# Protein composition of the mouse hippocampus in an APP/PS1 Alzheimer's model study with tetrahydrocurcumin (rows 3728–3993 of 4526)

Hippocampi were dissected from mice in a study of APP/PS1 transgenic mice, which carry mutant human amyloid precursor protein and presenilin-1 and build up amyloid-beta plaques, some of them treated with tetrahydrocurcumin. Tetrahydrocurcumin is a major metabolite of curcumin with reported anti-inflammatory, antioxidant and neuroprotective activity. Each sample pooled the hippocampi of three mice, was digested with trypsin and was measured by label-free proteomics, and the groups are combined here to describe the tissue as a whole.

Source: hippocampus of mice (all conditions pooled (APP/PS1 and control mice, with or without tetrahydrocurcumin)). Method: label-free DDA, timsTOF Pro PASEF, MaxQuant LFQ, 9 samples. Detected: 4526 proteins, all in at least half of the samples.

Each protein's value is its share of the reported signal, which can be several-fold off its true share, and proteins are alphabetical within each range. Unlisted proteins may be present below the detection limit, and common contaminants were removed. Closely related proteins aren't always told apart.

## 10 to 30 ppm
Aamdc; Aass; Aatk; Abhd17a; Abhd17c; Abraxas2; Acp2; Adar; Adck5; Adnp; Adpgk; Alg1; Anxa4; Ap1s2; Ap3s1.
Apip; Arid1b; Armh3; Arnt2; Asphd1; Astn2; Atrn; Atxn2; Bmerb1; Ccdc127; Ccdc43; Cd34; Cdc23; Cers2; Cfdp1.
Cfh; Ciao3; Cisd2; Clcn7; Cldnd1; Clpx; Cnot7; Cog7; Commd2; Cox7a2l; Cpd; Cpne8; Creld2; Csmd1; Csnk1g1.
Ctps2; Cuedc2; Daglb; Dars2; Dcaf8; Ddn; Ddrgk1; Dhrs7b; Dhx57; Dr1; Dsp; Dtnb; Ears2; Ebp; Eepd1.
Efnb1; Ehd2; Eif5a2; Emb; Ensa; Epg5; Eps8; Erbin; Fads1; Faf1; Fam185a; Fhit; Fn1; Fxn; G6pc3.
Gabra1; Gas2l1; Gfod1; Gigyf2; Golm2; Gpc6; Gstt1; H1-2/H1-3; Hace1; Hdac4; Hecw1; Hemk2; Hmg20a; Hycc1; Igsf9b.
Itih3; Kcmf1; Kcnj4; Kcnj9; Kcnq3; Kctd10; Kctd8; Keap1; Kif3c; Kndc1; Kptn; Larp6; Lgi2; Lin7b; Lipe.
Lrtm2; Lsm14b; Ltn1; Lysmd1; Lzts1; Maea; Map3k4; Map4k4; Mapk9; Mbnl2; Mfge8; Mib1; Miga1; Mkln1; Mmaa.
Mmgt1; Mon1a; Mpv17; Mrpl19; Mrpl4; Mrpl9; Mrps2; Mrps5; Msi1; Mta1; Mtif2; Mtmr6; Mtus2; Necap2; Nos1ap.
Npdc1; Nr3c1; Ntng2; Nubp1; Nubpl; Numb; Nup35; Ogfod1; Osbpl11; P0C913 (Overexpressed in colon carcinoma 1 protein homolog); Pals1; Pcbd2; Pcdh8; Pcif1; Phkb.
Pik3r1; Pip4p2; Pir; Pja2; Pla2g15; Pla2g6; Pld1; Pld2; Plekha6; Plekhb1; Podxl; Pofut1; Poglut1; Poldip3; Ppp1r14a.
Ppp1r3f; Prom1; Prpf6; Ptdss1; Ptpn1; Pycard; Rab3ip; Ralyl; Rapgef5; Rasgrp2; Rbfox1; Rbfox2; Rcan1; Rdh11; Rfx3.
Rgs10; Rnf123; Rnf25; Rnf34; Rprd1a; Rps6; Rundc3b; Rwdd2a; Sap18; Sart1; Sbf2; Scamp2; Sec16a; Sema4b; Serpina1b.
Serpina3m; Sf3a2; Sf3b4; Sh3bp1; Sh3pxd2a; Sidt1; Sipa1l2; Slc25a10; Slc30a10; Slc7a8; Slit1; Slitrk5; Smad3/Smad2/Smad9; Smap1; Smarca5.
Smchd1; Snx15; Snx17; Sowaha; Sparc; Spata2; Specc1l; Spin1; Spred1; Spred2; Spryd7; Srp9; Stau1; Stk4/Stk3; Stx5.
Sun1; Surf1; Sypl1; Syt5; Tango2; Tapt1; Tax1bp1; Tdrd7; Thoc2; Thyn1; Timm10b; Tm9sf4; Tmeff1; Tmem121b; Tmem38a.
Top1; Trappc14; Trappc5; Trmu; Ttc5; Tub; Tubgcp5; Ubac1; Ubap1; Ubfd1; Ubl3; Ubxn2b; Ufl1; Ufm1; Ugt8.
Usp22/Usp27x; Vezt; Vps9d1; Wdr12; Wdr18; Wwc1; Xrn1; Ybx1; Ythdc2; Zdhhc17; Znrf2.